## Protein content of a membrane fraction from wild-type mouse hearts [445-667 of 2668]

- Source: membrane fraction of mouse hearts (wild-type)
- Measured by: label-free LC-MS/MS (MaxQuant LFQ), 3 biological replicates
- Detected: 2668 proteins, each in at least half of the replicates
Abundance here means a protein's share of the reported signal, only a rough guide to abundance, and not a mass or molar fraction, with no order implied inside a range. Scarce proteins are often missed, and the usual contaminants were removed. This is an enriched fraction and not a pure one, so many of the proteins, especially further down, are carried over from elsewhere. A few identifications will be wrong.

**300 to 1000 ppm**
Cytoskeleton-associated protein 4 (Ckap4): usual location: endoplasmic reticulum and cell membrane; Galectin-1 (Lgals1): usual location: secreted and extracellular space; Nascent polypeptide-associated complex subunit alpha, muscle-specific form (Naca): usual location: cytoplasm and nucleus; Proteasome subunit beta type-6 (Psmb6): usual location: cytoplasm and nucleus; Transmembrane protein 143 (Tmem143): usual location: membrane; Xanthine dehydrogenase/oxidase (Xdh): usual location: cytoplasm and peroxisome.

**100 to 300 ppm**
Alanine--tRNA ligase, cytoplasmic (Aars1): usual location: cytoplasm and nucleus; Iron-sulfur clusters transporter ABCB7, mitochondrial (Abcb7): usual location: mitochondrion; ATP-binding cassette sub-family D member 3 (Abcd3): usual location: peroxisome; ATP-binding cassette sub-family F member 1 (Abcf1): usual location: cytoplasm and nucleus; Complex I assembly factor ACAD9, mitochondrial (Acad9): usual location: mitochondrion; Alpha-centractin (Actr1a): usual location: cytoplasm and cytoskeleton; Beta-centractin (Actr1b): usual location: cytoplasm and cytoskeleton; Adenosine kinase (Adk): usual location: nucleus and cytoplasm; 1-acyl-sn-glycerol-3-phosphate acyltransferase gamma (Agpat3): usual location: endoplasmic reticulum and nucleus; Alpha-2-HS-glycoprotein (Ahsg): usual location: secreted; Delta-1-pyrroline-5-carboxylate dehydrogenase, mitochondrial (Aldh4a1): usual location: mitochondrion; Succinate-semialdehyde dehydrogenase, mitochondrial (Aldh5a1): usual location: mitochondrion; Ankyrin-1 (Ank1): usual location: cytoplasm and cytoskeleton; Aminopeptidase N (Anpep): usual location: cell membrane; Annexin A5 (Anxa5); Annexin A6 (Anxa6): usual location: cytoplasm and melanosome; AP-1 complex subunit beta-1 (Ap1b1): usual location: cytoplasmic vesicle and clathrin-coated vesicle membrane; AP-2 complex subunit alpha-1 (Ap2a1): usual location: cell membrane and membrane; AP-2 complex subunit alpha-2 (Ap2a2): usual location: cell membrane and membrane; AP-2 complex subunit mu (Ap2m1): usual location: cell membrane and membrane; AP-2 complex subunit sigma (Ap2s1): usual location: cell membrane and membrane.
Apolipoprotein C-III (Apoc3): usual location: secreted; Apolipoprotein E (Apoe): usual location: secreted and extracellular space; Beta-2-glycoprotein 1 (Apoh): usual location: secreted; PRA1 family protein 3 (Arl6ip5): usual location: endoplasmic reticulum and cell membrane; ADP-ribosylation factor-like protein 8B (Arl8b): usual location: late endosome membrane and lysosome; Ecto-ADP-ribosyltransferase 3 (Art3): usual location: cell membrane; ATPase family AAA domain-containing protein 3A (Atad3a): usual location: mitochondrion; Beta-2-microglobulin (B2m): usual location: secreted; Barrier-to-autointegration factor (Banf1): usual location: nucleus and chromosome; Branched-chain-amino-acid aminotransferase, mitochondrial (Bcat2): usual location: mitochondrion; 2-oxoisovalerate dehydrogenase subunit alpha, mitochondrial (Bckdha): usual location: mitochondrion; 2-oxoisovalerate dehydrogenase subunit beta, mitochondrial (Bckdhb): usual location: mitochondrion; Complement component 1 Q subcomponent-binding protein, mitochondrial (C1qbp): usual location: mitochondrion and nucleus; Carbonic anhydrase 2 (Ca2): usual location: cytoplasm and cell membrane; Calcium/calmodulin-dependent protein kinase type II subunit delta (Camk2d): usual location: cell membrane and sarcolemma; Catalase (Cat): usual location: peroxisome; Carbonyl reductase [NADPH] 2 (Cbr2): usual location: mitochondrion; 3-oxoacyl-[acyl-carrier-protein] reductase (Cbr4): usual location: mitochondrion; Leukocyte surface antigen CD47 (Cd47): usual location: cell membrane; Cofilin-1 (Cfl1): usual location: nucleus and cytoplasm; Coiled-coil-helix-coiled-coil-helix domain-containing protein 2 (Chchd2): usual location: nucleus and mitochondrion.
Coiled-coil-helix-coiled-coil-helix domain-containing protein 7 (Chchd7): usual location: mitochondrion; Clathrin heavy chain 1 (Cltc): usual location: cytoplasmic vesicle membrane and membrane; Citramalyl-CoA lyase, mitochondrial (Clybl): usual location: mitochondrion; COX assembly mitochondrial protein homolog (Cmc1): usual location: mitochondrion; 2-methoxy-6-polyprenyl-1,4-benzoquinol methylase, mitochondrial (Coq5): usual location: mitochondrion; Cytochrome c oxidase subunit 7A2-like, mitochondrial (Cox7a2l): usual location: mitochondrion; Cytochrome c oxidase subunit 8B, mitochondrial (Cox8b): usual location: mitochondrion; Cysteine-rich protein 2 (Crip2); Exportin-2 (Cse1l): usual location: cytoplasm and nucleus; Cystatin-C (Cst3): usual location: secreted; Aspartate--tRNA ligase, cytoplasmic (Dars1): usual location: cytoplasm; Dolichyl-diphosphooligosaccharide--protein glycosyltransferase 48 kDa subunit (Ddost): usual location: endoplasmic reticulum; ATP-dependent RNA helicase DDX1 (Ddx1): usual location: nucleus and cytoplasm; Diablo IAP-binding mitochondrial protein (Diablo): usual location: mitochondrion and cytoplasm; Dystrophin (Dmd): usual location: cell membrane and sarcolemma; Mitochondrial import inner membrane translocase subunit TIM14 (Dnajc19): usual location: mitochondrion; DnaJ homolog subfamily C member 5 (Dnajc5): usual location: cytoplasm and cytosol; Dynamin-1-like protein (Dnm1l): usual location: cytoplasm and cytosol; Dipeptidyl peptidase 9 (Dpp9): usual location: cytoplasm and cytosol; Evolutionarily conserved signaling intermediate in Toll pathway, mitochondrial (Ecsit): usual location: cytoplasm and nucleus; Elongation factor 1-delta (Eef1d): usual location: nucleus.
Elongation factor 1-gamma (Eef1g); Alpha-enolase (Eno1): usual location: cytoplasm and cell membrane; Ectonucleoside triphosphate diphosphohydrolase 2 (Entpd2): usual location: cell membrane; Bifunctional epoxide hydrolase 2 (Ephx2): usual location: cytoplasm and peroxisome; Protein FAM210A (Fam210a): usual location: membrane and mitochondrion; Ubiquitin-like FUBI-ribosomal protein eS30 fusion protein (Fau): usual location: nucleus and cytoplasm; Peptidyl-prolyl cis-trans isomerase FKBP3 (Fkbp3): usual location: nucleus; FUN14 domain-containing protein 2 (Fundc2): usual location: mitochondrion and nucleus; Ribosome-releasing factor 2, mitochondrial (Gfm2): usual location: mitochondrion; Glycerol kinase (Gk): usual location: mitochondrion and nucleus; Glutamate dehydrogenase 1, mitochondrial (Glud1): usual location: mitochondrion and endoplasmic reticulum; Guanine nucleotide-binding protein G(s) subunit alpha (Gnas); Glycerol-3-phosphate dehydrogenase, mitochondrial (Gpd2): usual location: mitochondrion; Glutathione peroxidase 1 (Gpx1): usual location: cytoplasm and mitochondrion; Glutathione S-transferase P 1 (Gstp1/Gstp2): usual location: cytoplasm and mitochondrion; H-2 class I histocompatibility antigen, D-B alpha chain (H2-D1): usual location: membrane; H-2 class I histocompatibility antigen, K-B alpha chain (H2-K1): usual location: membrane; Histone H4 (H4c1): usual location: nucleus and chromosome; 3-hydroxyisobutyryl-CoA hydrolase, mitochondrial (Hibch): usual location: mitochondrion; HIG1 domain family member 2A (Higd2a): usual location: mitochondrion; Adenosine 5'-monophosphoramidase HINT1 (Hint1): usual location: cytoplasm and nucleus.
Adenosine 5'-monophosphoramidase HINT2 (Hint2): usual location: mitochondrion; Histone H2A type 2-A (Hist2h2aa1/Hist1h2ap/Hist1h2ao/…): usual location: nucleus and chromosome; Estradiol 17-beta-dehydrogenase 11 (Hsd17b11): usual location: endoplasmic reticulum and lipid droplet; Peroxisomal multifunctional enzyme type 2 (Hsd17b4): usual location: peroxisome; (3R)-3-hydroxyacyl-CoA dehydrogenase (Hsd17b8): usual location: mitochondrion; Basement membrane-specific heparan sulfate proteoglycan core protein (Hspg2): usual location: secreted and extracellular space; Ig alpha chain C region (Igha); Immunoglobulin kappa constant (Igkc); Interleukin enhancer-binding factor 2 (Ilf2): usual location: nucleus and nucleolus; Ras GTPase-activating-like protein IQGAP1 (Iqgap1): usual location: cell membrane and nucleus; Integrin beta-1 (Itgb1): usual location: cell membrane and cell projection; Junctophilin-2 (Jph2): usual location: cell membrane and sarcoplasmic reticulum membrane; Kinectin (Ktn1): usual location: endoplasmic reticulum; Serine beta-lactamase-like protein LACTB, mitochondrial (Lactb): usual location: mitochondrion; Lysosome-associated membrane glycoprotein 1 (Lamp1): usual location: lysosome and endosome membrane; Lysosome-associated membrane glycoprotein 2 (Lamp2): usual location: lysosome and endosome membrane; LIM domain-binding protein 3 (Ldb3): usual location: cytoplasm and perinuclear region; Microtubule-associated protein (Map4); Mitochondrial calcium uniporter regulator 1 (Mcur1): usual location: mitochondrion; NADP-dependent malic enzyme, mitochondrial (Me3): usual location: mitochondrion; Mitochondrial fission factor (Mff): usual location: mitochondrion and peroxisome.
Mitofusin-1 (Mfn1): usual location: mitochondrion; Microsomal glutathione S-transferase 1 (Mgst1): usual location: endoplasmic reticulum and mitochondrion; Mitochondrial inner membrane protein Mpv17 (Mpv17): usual location: mitochondrion; Macrophage mannose receptor 1 (Mrc1): usual location: endosome membrane and cell membrane; Large ribosomal subunit protein uL4m (Mrpl4): usual location: mitochondrion; Large ribosomal subunit protein mL43 (Mrpl43): usual location: mitochondrion; Small ribosomal subunit protein mS22 (Mrps22): usual location: mitochondrion; Mitochondrial carrier homolog 1 (Mtch1): usual location: mitochondrion; Myosin-binding protein C, cardiac-type (Mybpc3); Myosin-11 (Myh11); Myomesin 2 (Myom2); NADH dehydrogenase [ubiquinone] 1 alpha subcomplex assembly factor 3 (Ndufaf3): usual location: nucleus and mitochondrion; 2-oxoglutarate dehydrogenase-like, mitochondrial (Ogdhl); Polyadenylate-binding protein (Pabpc4); Protein kinase C and casein kinase II substrate protein 3 (Pacsin3): usual location: cytoplasm and cell membrane; Poly(rC)-binding protein 1 (Pcbp1): usual location: nucleus and cytoplasm; Phosphatidylethanolamine-binding protein 1 (Pebp1): usual location: cytoplasm; PGC-1 and ERR-induced regulator in muscle protein 1 (Perm1): usual location: cytoplasm and nucleus; Phosphorylase b kinase regulatory subunit alpha, skeletal muscle isoform (Phka1): usual location: cell membrane; Perilipin-3 (Plin3): usual location: lipid droplet and endosome membrane; Perilipin-4 (Plin4): usual location: cell membrane and cytoplasm.
Phospholamban (Pln): usual location: endoplasmic reticulum and sarcoplasmic reticulum membrane; NADPH--cytochrome P450 reductase (Por): usual location: endoplasmic reticulum; Inorganic pyrophosphatase 2, mitochondrial (Ppa2): usual location: mitochondrion; Palmitoyl-protein thioesterase 1 (Ppt1): usual location: lysosome and secreted; Peroxiredoxin-1 (Prdx1): usual location: cytoplasm; Peroxiredoxin-4 (Prdx4): usual location: cytoplasm and endoplasmic reticulum; Proteasome subunit alpha type-1 (Psma1): usual location: cytoplasm and nucleus; Proteasome subunit alpha type-2 (Psma2): usual location: cytoplasm and nucleus; Proteasome subunit alpha type-3 (Psma3): usual location: cytoplasm and nucleus; Proteasome subunit alpha type-6 (Psma6): usual location: cytoplasm and nucleus; Proteasome subunit beta type-7 (Psmb7): usual location: cytoplasm and nucleus; 26S proteasome regulatory subunit 7 (Psmc2): usual location: cytoplasm; 26S proteasome non-ATPase regulatory subunit 7 (Psmd7); Prostaglandin E synthase 2 (Ptges2): usual location: Golgi and nucleus; Prostaglandin reductase-3 (Ptgr3): usual location: peroxisome; Peptidyl-tRNA hydrolase 2, mitochondrial (Ptrh2): usual location: mitochondrion; Peroxisomal membrane protein 2 (Pxmp2): usual location: peroxisome; Glycogen phosphorylase, brain form (Pygb); Pregnancy zone protein (Pzp): usual location: secreted; Ras-related protein Rab-1B (Rab1b): usual location: cytoplasm and membrane; Ras-related protein Rab-21 (Rab21): usual location: endoplasmic reticulum and Golgi.
Ras-related protein Rab-5B (Rab5b): usual location: cell membrane and early endosome membrane; Ras-related protein Ral-A (Rala): usual location: cell membrane and cleavage furrow; Regulator of microtubule dynamics protein 1 (Rmdn1): usual location: cytoplasm and cytoskeleton; Large ribosomal subunit protein uL5 (Rpl11): usual location: nucleus and nucleolus; Large ribosomal subunit protein eL14 (Rpl14): usual location: cytoplasm; Large ribosomal subunit protein eL21 (Rpl21): usual location: cytoplasm and cytosol; Large ribosomal subunit protein eL22 (Rpl22): usual location: cytoplasm; Large ribosomal subunit protein uL23 (Rpl23a): usual location: cytoplasm and nucleus; Large ribosomal subunit protein eL29 (Rpl29): usual location: cytoplasm; Large ribosomal subunit protein eL34 (Rpl34): usual location: cytoplasm and cytosol; Large ribosomal subunit protein eL33 (Rpl35a): usual location: cytoplasm; Large ribosomal subunit protein eL36 (Rpl36): usual location: cytoplasm and cytosol; Large ribosomal subunit protein eL6 (Rpl6): usual location: cytoplasm and cytosol; Large ribosomal subunit protein eL8 (Rpl7a): usual location: cytoplasm; Large ribosomal subunit protein uL2 (Rpl8): usual location: cytoplasm; Dolichyl-diphosphooligosaccharide--protein glycosyltransferase subunit 1 (Rpn1): usual location: endoplasmic reticulum; Dolichyl-diphosphooligosaccharide--protein glycosyltransferase subunit 2 (Rpn2): usual location: endoplasmic reticulum; Small ribosomal subunit protein uS15 (Rps13): usual location: cytoplasm and nucleus; Small ribosomal subunit protein uS9 (Rps16): usual location: cytoplasm and nucleus; Small ribosomal subunit protein eS24 (Rps24): usual location: cytoplasm and nucleus; Small ribosomal subunit protein eS26 (Rps26): usual location: cytoplasm and cytosol.
Small ribosomal subunit protein uS3 (Rps3): usual location: cytoplasm and nucleus; Small ribosomal subunit protein uS7 (Rps5): usual location: cytoplasm and nucleus; GTP-binding protein RAD (Rrad): usual location: cell membrane; Ras-related protein R-Ras (Rras): usual location: cell membrane; RNA-splicing ligase RtcB homolog (Rtcb): usual location: nucleus and cytoplasm; Reticulon-3 (Rtn3): usual location: endoplasmic reticulum and Golgi; NAD(P)H oxidoreductase RTN4IP1, mitochondrial (Rtn4ip1): usual location: mitochondrion; Phosphatidylinositol-3-phosphatase SAC1 (Sacm1l): usual location: endoplasmic reticulum and Golgi; Secretory carrier-associated membrane protein 1 (Scamp1): usual location: Golgi and recycling endosome membrane; Lysosome membrane protein 2 (Scarb2): usual location: lysosome; Saccharopine dehydrogenase-like oxidoreductase (Sccpdh); Protein SCO1 homolog, mitochondrial (Sco1): usual location: mitochondrion; Succinate dehydrogenase [ubiquinone] cytochrome b small subunit, mitochondrial (Sdhd): usual location: mitochondrion; Epimerase family protein SDR39U1 (Sdr39u1); Methanethiol oxidase (Selenbp1/Selenbp2): usual location: nucleus and cytoplasm; Alpha-1-antitrypsin 1-4 (Serpina1d): usual location: secreted; Serine (or cysteine) peptidase inhibitor, clade A, member 3K (Serpina3k); Alpha-sarcoglycan (Sgca): usual location: cell membrane and sarcolemma; Beta-sarcoglycan (Sgcb): usual location: cell membrane and sarcolemma; Delta-sarcoglycan (Sgcd): usual location: cell membrane and sarcolemma; Gamma-sarcoglycan (Sgcg): usual location: cell membrane and sarcolemma.
Sarcolemmal membrane-associated protein (Slmap): usual location: cell membrane and sarcolemma; Small integral membrane protein 20 (Smim20): usual location: mitochondrion and secreted; Superoxide dismutase [Cu-Zn] (Sod1): usual location: cytoplasm and nucleus; Sepiapterin reductase (Spr): usual location: cytoplasm; Spectrin alpha chain, erythrocytic 1 (Spta1): usual location: cytoplasm and cytoskeleton; Spectrin beta chain, erythrocytic (Sptb): usual location: cytoplasm and cytoskeleton; Sulfite oxidase, mitochondrial (Suox): usual location: mitochondrion; Surfeit locus protein 4 (Surf4): usual location: endoplasmic reticulum and Golgi; Antigen peptide transporter 2 (Tap2): usual location: endoplasmic reticulum; Telomerase protein component 1 (Tep1): usual location: nucleus and chromosome; Mitochondrial import inner membrane translocase subunit Tim10 (Timm10): usual location: mitochondrion; Mitochondrial import inner membrane translocase subunit Tim23 (Timm23): usual location: mitochondrion; Mitochondrial import inner membrane translocase subunit Tim29 (Timm29): usual location: mitochondrion; Mitochondrial import inner membrane translocase subunit TIM50 (Timm50): usual location: mitochondrion; Talin-1 (Tln1): usual location: cell projection and ruffle membrane; Voltage-gated monoatomic cation channel TMEM109 (Tmem109): usual location: nucleus and endoplasmic reticulum; Transmembrane protein 126A (Tmem126a): usual location: mitochondrion; Transmembrane protein 65 (Tmem65): usual location: cell membrane and mitochondrion; Tenascin XB (Tnxb); Mitochondrial import receptor subunit TOM5 homolog (Tomm5): usual location: mitochondrion; Tripeptidyl-peptidase 1 (Tpp1): usual location: lysosome and melanosome.
Titin (Ttn): usual location: cytoplasm and nucleus; Tubulin alpha-4A chain (Tuba4a): usual location: cytoplasm and cytoskeleton; Vesicle-associated membrane protein 3 (Vamp3): usual location: early endosome membrane and recycling endosome membrane; Vesicle-associated membrane protein-associated protein A (Vapa): usual location: endoplasmic reticulum and cell membrane; Vinculin (Vcl): usual location: cell membrane and cell junction; von Willebrand factor A domain-containing protein 8 (Vwa8): usual location: mitochondrion; 14-3-3 protein zeta/delta (Ywhaz): usual location: cytoplasm and melanosome.